Mus musculus Damage-control phosphatase ARMT1 (Armt1)

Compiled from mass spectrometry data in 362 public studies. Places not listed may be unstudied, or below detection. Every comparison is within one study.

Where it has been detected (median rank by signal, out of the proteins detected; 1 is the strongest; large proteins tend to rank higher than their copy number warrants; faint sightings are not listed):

round spermatids [#160 of 6100 (2 studies, 120 to 200)]
testis [#300 of 5200 (9 studies, middle half 190 to 430)]
rectus femoris muscle [#470 of 2700 (1 study)]
sperm [#820 of 4200 (3 studies, 660 to 1000)]
reticulocytes [#580 of 2000 (1 study)]
dentate gyrus granule cell layer [#900 of 3700 (1 study)]
cardiac outflow tract [#1200 of 6200 (1 study)]
ML-1 cells [#1400 of 7000 (1 study)]
quadriceps muscle [#930 of 3100 (3 studies, 700 to 1500)]
gastrocnemius muscle [#990 of 3100 (6 studies, 730 to 1500)]
diaphragm [#1500 of 6100 (1 study)]
midbrain [#1400 of 5100 (1 study)]
soleus muscle [#1300 of 4800 (5 studies, 770 to 2400)]
subcutaneous adipose tissue [#1900 of 8700 (1 study)]
visceral adipose tissue [#2000 of 8700 (1 study)]
hippocampal CA pyramidal cell layer [#1300 of 3800 (1 study)]
naive CD4+ T cells [#1400 of 4200 (2 studies, 1200 to 1600)]
muscle [#1300 of 3500 (2 studies, 1000 to 1600)]
triceps brachii muscle [#1000 of 2000 (1 study)]
distal colon [#1800 of 6000 (1 study)]
spermatocytes [#1900 of 7000 (1 study)]
hypothalamus [#1900 of 6200 (6 studies, 1600 to 3200)]
ovary [#1800 of 5900 (1 study)]
tibialis anterior muscle [#1200 of 2300 (2 studies, 730 to 1600)]
thalamus [#2300 of 8800 (1 study)]
marginal zone B cells [#1700 of 4900 (1 study)]
spleen B cells [#1900 of 5900 (2 studies, 1600 to 2200)]
splenic marginal zone B cells [#1700 of 4900 (1 study)]
B cells [#2000 of 6000 (3 studies, 1900 to 2000)]
cortex [#1900 of 5400 (2 studies, 1600 to 2200)]
activated splenocytes [#1900 of 5000 (1 study)]
proximal colon [#2000 of 5900 (1 study)]
muscle-tendon junction [#1500 of 3400 (1 study)]
skeletal muscle [#1600 of 3500 (12 studies, middle half 1300 to 1800)]
activated B cells [#2400 of 7800 (2 studies, 1800 to 3000)]
natural killer cells [#1900 of 4600 (1 study)]
corpus callosum [#2000 of 5100 (2 studies, 1900 to 2100)]
ileum [#2200 of 6100 (1 study)]
ventral tegmental area [#1700 of 3200 (1 study)]
brain [#2200 of 5800 (30 studies, middle half 1900 to 2700)]
bone marrow [#2300 of 6200 (3 studies, 1600 to 3400)]
retinal progenitor cells [#2100 of 4700 (1 study)]
bone marrow neutrophils [#2000 of 4200 (1 study)]
cerebellum [#2500 of 6600 (5 studies, 2300 to 3900)]
heart left ventricle [#2100 of 4600 (2 studies, 1700 to 2500)]
embryo head [#2700 of 7400 (1 study)]
cerebral cortex [#2600 of 6600 (9 studies, middle half 1700 to 3000)]
AML cells [#2400 of 5600 (1 study)]
heart [#2100 of 4400 (11 studies, middle half 2000 to 2600)]
neuroblastoma tumor [#2900 of 8200 (2 studies, 2600 to 3200)]
pluripotent stem cells [#2700 of 7000 (1 study)]
MH22a cells [#2600 of 6300 (1 study)]
spinal cord macrophages [#3000 of 8400 (1 study)]
bone marrow pro/pre-B cells [#2100 of 4200 (1 study)]
lung neutrophils [#2100 of 4000 (2 studies, 1900 to 2200)]
blood progenitor cells [#3000 of 8300 (1 study)]
spermatogonia [#2600 of 5900 (2 studies, 2200 to 2900)]
prefrontal cortex [#2500 of 5600 (4 studies, 1700 to 2900)]
striatum [#2600 of 5700 (7 studies, 1100 to 2700)]
right atrium [#2500 of 5500 (1 study)]
left atrium [#2500 of 5500 (1 study)]
spleen T cells [#2000 of 3300 (1 study)]
CGR8 cells [#2700 of 6000 (1 study)]
hepatoma cells [#3200 of 8600 (1 study)]
hippocampus [#2400 of 4900 (28 studies, middle half 1700 to 2800)]
B16-F10 cells [#3000 of 7400 (1 study)]
spleen [#3000 of 7000 (10 studies, middle half 2400 to 4200)]
nucleus accumbens [#2600 of 5400 (1 study)]
retina [#2400 of 4500 (7 studies, 910 to 5100)]
nucleus pulposus [#2400 of 4300 (1 study)]
activated CD4+ T cells [#2500 of 4600 (2 studies, 2100 to 2900)]
preMegE bone marrow progenitors [#2400 of 4200 (1 study)]
leukemia stem cells [#2900 of 6100 (2 studies, 2000 to 3800)]
embryonic stem cells [#2600 of 5100 (20 studies, middle half 2100 to 3300)]
neural retina [#2700 of 5300 (1 study)]
muscle stem cells [#3100 of 6900 (1 study)]
Th2 cells [#3200 of 7200 (2 studies, 3200 to 3300)]
fibroblasts [#3400 of 7900 (1 study)]
liver [#2900 of 5700 (42 studies, middle half 2500 to 3400)]
peritoneal mast cells [#2600 of 4700 (1 study)]
Th17 cells [#3000 of 6000 (1 study)]
bEnd.3 cells [#2900 of 5600 (1 study)]
gastruloids [#2700 of 5000 (1 study)]
bone marrow inflammatory monocytes [#3200 of 6700 (1 study)]
lung fibroblasts [#3300 of 7100 (1 study)]
preosteoclasts [#2900 of 5600 (1 study)]
C2C12 cells [#3300 of 7200 (1 study)]
CD4+ T cells [#3300 of 7100 (7 studies, 1700 to 3700)]
naive CD8+ T cells [#2700 of 4700 (2 studies, 2400 to 3100)]
Ba/F3 cells [#2900 of 5300 (2 studies, 2000 to 3800)]
LLC cells [#2900 of 5500 (1 study)]
preCFU-E bone marrow progenitors [#2600 of 4400 (1 study)]
MIN6 cells [#3600 of 8300 (1 study)]
CD8+ T cells [#3300 of 7000 (8 studies, middle half 2900 to 4000)]
bone marrow-derived macrophages [#3200 of 6500 (3 studies, 1700 to 4200)]
forebrain [#3500 of 7600 (1 study)]
peritoneal exudate cells [#2800 of 4700 (1 study)]
large intestine [#3500 of 7300 (1 study)]
BV-2 cells [#3500 of 7100 (2 studies, 3300 to 3600)]
NSC-34 cells [#3300 of 6300 (1 study)]
left ventricle [#2900 of 4900 (3 studies, 2800 to 3100)]
gonadal adipose tissue [#3300 of 6400 (1 study)]
dorsal root ganglion [#3600 of 7600 (2 studies, 1600 to 5600)]
posterior presomitic mesoderm [#3600 of 7400 (1 study)]
N9 microglia [#3400 of 6300 (1 study)]
brown adipose tissue [#3100 of 5300 (6 studies, 1000 to 3900)]
primary neurons [#4100 of 9200 (1 study)]
right ventricle [#3000 of 4900 (2 studies, 2800 to 3200)]
hematopoietic progenitor cells [#3500 of 6600 (1 study)]
IMG microglial cells [#3800 of 7700 (2 studies, 3600 to 4000)]
neocortex [#3100 of 5100 (1 study)]
jejunum [#3800 of 7600 (2 studies, 3400 to 4200)]
LM3 cells [#3300 of 5800 (1 study)]
glomeruli [#4300 of 9700 (1 study)]
sciatic nerve [#3700 of 7000 (3 studies, 3700 to 4900)]
bone marrow monocytes [#2800 of 4100 (1 study)]
adipose tissue [#3600 of 6500 (1 study)]
podocytes [#3800 of 7400 (1 study)]
thymus [#4000 of 7800 (3 studies, 1100 to 4600)]
anterior presomitic mesoderm [#3900 of 7500 (1 study)]
somites [#3900 of 7500 (1 study)]
skin fibroblasts [#3300 of 5400 (1 study)]
immortalized bone marrow-derived macrophages [#3400 of 5700 (2 studies, 2500 to 4400)]
blood myeloid cells [#3600 of 6000 (1 study)]
splenic red pulp macrophages [#3700 of 6400 (1 study)]
B16 cells [#3500 of 5600 (1 study)]
spinal cord stem cell cultures [#3300 of 4900 (1 study)]
kidney [#3700 of 6300 (6 studies, 2200 to 5100)]
mini-oocytes [#3600 of 6000 (1 study)]
pelvis [#3600 of 6100 (1 study)]
embryo [#3500 of 5700 (1 study)]
lung [#3700 of 6300 (7 studies, 1800 to 5500)]
cultured microglia [#3900 of 7000 (1 study)]
epididymal white adipose tissue [#3800 of 6700 (2 studies, 2700 to 5000)]
MutuDC cells [#3800 of 6400 (1 study)]
stomach [#4000 of 7100 (1 study)]
T cells [#3900 of 6800 (2 studies, 3800 to 4000)]
E0771 cells [#3700 of 6000 (1 study)]
femur [#3800 of 6200 (1 study)]
cortical astrocytes [#3900 of 6500 (1 study)]
small intestine [#3700 of 6000 (2 studies, 3000 to 4500)]
iKras PDAC cells [#3500 of 5100 (1 study)]
microglia [#4000 of 6700 (6 studies, 3200 to 5200)]
cytotoxic T cells [#4000 of 6700 (4 studies, 3500 to 4500)]
NIH-3T3 cells [#4100 of 6800 (2 studies, 3900 to 4200)]
subcutaneous white adipose tissue [#4200 of 7100 (2 studies, 3300 to 5000)]
forearm bone [#4000 of 6400 (1 study)]
peritoneal macrophages [#4100 of 6800 (1 study)]
colon epithelial cells [#4400 of 7700 (1 study)]
head [#3800 of 5800 (1 study)]
mast cells [#4100 of 6600 (1 study)]
RAW264.7 cells [#4000 of 6200 (1 study)]
embryonic fibroblasts [#4300 of 6800 (10 studies, middle half 3300 to 4500)]
lymph node T cells [#4400 of 7000 (1 study)]
pancreas [#4700 of 7400 (2 studies, 4300 to 5100)]
pancreatic islets [#5100 of 8500 (2 studies, 4700 to 5500)]
colon [#5200 of 7500 (3 studies, 1300 to 5900)]
Hepa 1-6 cells [#5300 of 7800 (1 study)]
kidney glomerulus [#5800 of 8800 (1 study)]
cortical neurons [#5900 of 8600 (1 study)]

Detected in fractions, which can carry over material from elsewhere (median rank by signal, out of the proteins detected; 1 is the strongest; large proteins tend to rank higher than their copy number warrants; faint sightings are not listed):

testis, 80S ribosomes [#280 of 1400 (1 study)]
gastrocnemius muscle, soluble fraction [#600 of 4300 (1 study)]
hippocampus, cytosol [#1300 of 7800 (1 study)]
cerebral cortex, cytosol [#1400 of 8200 (1 study)]
bone marrow, cytoplasm [#1800 of 8000 (1 study)]
cerebral cortex, synaptosomes [#2200 of 8100 (1 study)]

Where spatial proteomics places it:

cytosol [E14TG2a cells]

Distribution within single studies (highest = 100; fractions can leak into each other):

spleen 100, thymus 95
BV-2 cells 100, cultured microglia 55, microglia 45
skeletal muscle 100, heart 39, brain 39, bone marrow 34, down to stomach 16
dorsal spinal cord 100, sciatic nerve 70, paw skin 42, dorsal root ganglion 32
fractions of neural stem cells: cytosol 100, whole 49, nucleus 8

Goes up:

4 weeks vs 1 week of age, in brain of C57BL/6J mice: 3.3x (n=9)
72 h of epiblast-like cell induction vs untreated, in mouse embryonic stem cells (E14TG2a) differentiated towards epiblast-like cells: 1.6x (n=4)
serum/LIF steady state vs 2iL ground state, in mouse E14Tg2a embryonic stem cells: 1.5x (n=3)
medium from Atg7 knockout adipocytes vs medium from wild type adipocytes, both on high-fat diet, in medium conditioned for 24 h by gonadal white adipose tissue adipocytes from high-fat-diet-fed mice: 1.6x (n=4)
Neisseria OMVs (50 µg/mL, 24 h) vs PBS, in mouse macrophages in culture: 2x (n=3)
8F mini-oocytes (day 21) vs in vivo fully grown oocytes, in oocyte-like cells (mini-oocytes) induced in culture from mouse embryonic stem cells vs fully grown oocytes collected from ovaries of mice: 1.7x (n=3)
IFN-γ and LPS (24 h) vs untreated, in mouse RAW264.7 macrophage cell line: 3x (n=3, technical repeats)
early pachytene vs zygotene spermatocytes, in sorted male germ cells from mouse testis: 2.5x (n=3)

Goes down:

LPS + IL-4 stimulation vs naive, in primary B cells from mouse lymph nodes, activated in culture: 2.6x (n=3)
activated vs naive, in primary B cells from mouse lymph nodes: 2.6x (n=3)
LPS and IL-4 (24 h) vs naive, in CD19+ B cells sorted from lymph nodes of adult C57BL/6 mice: 1.9x (n=3)
anti-CD40 + IL-4 (40 h) vs naive, in B cells purified from lymph nodes of adult C57BL/6 mice: 2.7x (n=3)
anti-IgM (40 h) vs naive, in B cells purified from lymph nodes of adult C57BL/6 mice: 1.7x (n=3)
anti-IgM + anti-CD40 (40 h) vs naive, in B cells purified from lymph nodes of adult C57BL/6 mice: 1.9x (n=3)
anti-IgM + anti-CD40 + IL-4 (40 h) vs naive, in B cells purified from lymph nodes of adult C57BL/6 mice: 2.6x (n=3)
anti-IgM + IL-4 (40 h) vs naive, in B cells purified from lymph nodes of adult C57BL/6 mice: 2.8x (n=3)
CD3/CD28 stimulation for 48 h vs not stimulated, Foxk1 knockout, in CD8+ T cells from wild-type mice: 1.6x (n=4)
wild-type C. rodentium-attached cells (6 dpi) vs uninfected, in EpCAM+ colonic epithelial cells sorted from distal colon of C57BL/6 mice: 2.5x (n=3)
CRM12 C. rodentium-attached cells (6 dpi) vs uninfected, in EpCAM+ colonic epithelial cells sorted from distal colon of C57BL/6 mice: 2.7x (n=3)
C. rodentium-attached vs non-attached cells, CRM12 infection at 6 dpi, in EpCAM+ colonic epithelial cells sorted from distal colon of C57BL/6 mice: 1.5x (n=3)
CYLD-deficient vs wild-type, day 3 of reprogramming, in mouse embryonic fibroblasts and early iPSC colonies during reprogramming with Yamanaka factors: 3.5x (n=3)
CYLD-deficient vs wild-type, day 4 of reprogramming, in mouse embryonic fibroblasts and early iPSC colonies during reprogramming with Yamanaka factors: 2.4x (n=3)
day 3 vs day 0 of reprogramming, CYLD-deficient, in mouse embryonic fibroblasts and early iPSC colonies during reprogramming with Yamanaka factors: 2.1x (n=3)
COX10 knockout vs wild type, in gastrocnemius muscle of adult male mice: 2x (n=3)
120 h vs 0 h, in mouse embryonic stem cell-derived gastruloids: 1.6x (n=3)
postnatal day 5 vs day 2, in oocytes isolated from mouse ovaries: 2.9x (n=6)
high-fat diet, L-NAME and chronic hypoxia vs standard chow diet, in right ventricle of adult mice: 1.5x (n=4)
human aromatase overexpression (AROM+) vs wild type, in testis of 11-month-old male mice: 2.3x (n=3)
Mov10l1 conditional knockout vs littermate control, in testes of adult mice: 1.6x (n=5)
NHWD870 (4 mg/kg, 3 weeks) vs untreated, in testis of six-week-old male C57 mice: 1.3x (n=3)

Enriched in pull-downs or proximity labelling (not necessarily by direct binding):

BIN1 isoform 1-TurboID vs cytosolic TurboID proximity labeling, in streptavidin pull-downs of TurboID-biotinylated proteins from mouse N2a neuroblastoma cells stably expressing TurboID, labelled with 50 µM biotin for 30 min: 2.1x (n=3)

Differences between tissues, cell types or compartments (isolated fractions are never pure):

isolated brain endothelial cells vs full brain tissue, in Mus musculus: 21x lower (n=4)
dentate gyrus granule cells vs CA pyramidal cells, in Mus musculus: 1.8x higher (n=2)
dorsal spinal cord vs dorsal root ganglia, in Mus musculus: 3.1x higher (n=6)
kidney vs brain, in Mus musculus: 1.8x lower (n=2)
left atrium vs left ventricle, in heart tissue of mice: 1.7x higher (n=3)
lung vs liver, ZT7, in Mus musculus nuclear extract: 1.9x higher (n=3)
lung vs liver, ZT10, in Mus musculus nuclear extract: 2.6x lower (n=3)
nucleus vs cytosol, in mouse neural stem cells: 13x lower (n=4)
tendon vs central muscle, in soleus muscle of mice, dissected into parts: 2.8x lower (n=4)
tendon vs muscle-tendon junction, in soleus muscle of mice, dissected into parts: 2.2x lower (n=4)

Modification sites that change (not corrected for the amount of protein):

S4 phosphorylation (A6H630): quizartinib (24 h) vs untreated, in mouse Ba/F3 cells expressing FLT3-ITD with the insertion in the juxtamembrane domain: 1.6x higher (n=4)